**Felis catus RTCB (RNA-splicing ligase RtcB homolog)**

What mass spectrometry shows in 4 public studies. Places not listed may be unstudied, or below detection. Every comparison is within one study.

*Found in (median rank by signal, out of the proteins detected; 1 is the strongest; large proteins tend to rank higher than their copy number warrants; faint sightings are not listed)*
* renal medulla: #380 of 2400 (1 study)
* renal cortex: #410 of 2600 (1 study)
* oocytes: #670 of 3200 (1 study)
* brain: #460 of 1300 (1 study)
* skeletal muscle: #790 of 2100 (1 study)
* connective tissue: #940 of 1800 (1 study)